== Sus scrofa SV2A (Synaptic vesicle glycoprotein 2A) ==

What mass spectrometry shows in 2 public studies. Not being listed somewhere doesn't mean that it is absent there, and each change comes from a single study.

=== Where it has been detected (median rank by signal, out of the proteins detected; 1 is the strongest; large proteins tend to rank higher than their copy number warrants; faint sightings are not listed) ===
caudate nucleus  rank 390 of 5100 (1 study)
cerebral cortex  rank 530 of 4600 (1 study)
pituitary gland  rank 3400 of 6400 (1 study)